**HARBI1, Putative nuclease HARBI1 in Homo sapiens**

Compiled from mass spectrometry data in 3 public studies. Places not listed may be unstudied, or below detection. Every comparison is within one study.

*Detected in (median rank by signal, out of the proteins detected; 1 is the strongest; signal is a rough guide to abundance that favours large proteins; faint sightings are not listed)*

NT2-D1 cells  no. 2300 of 4800 (1 study)

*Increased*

H9 human embryonic stem cells differentiating into induced neurons by NGN2 induction; day 2 vs day 0 of neuronal differentiation: 1.5-fold (n=2)
H9 human embryonic stem cells differentiating into induced neurons by NGN2 induction; day 4 vs day 0 of neuronal differentiation: 1.6-fold (n=2)
H9 human embryonic stem cells differentiating into induced neurons by NGN2 induction; day 6 vs day 0 of neuronal differentiation: 1.6-fold (n=2)
H9 human embryonic stem cells differentiating into induced neurons by NGN2 induction; day 8 vs day 0 of neuronal differentiation: 1.7-fold (n=2); this study has 2 more such comparisons

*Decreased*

human induced pluripotent stem cells 201B7 vs human dermal fibroblasts HDF1388 in culture; iPSC 201B7 vs parental dermal fibroblasts: quantified only in Fibroblasts (n=3)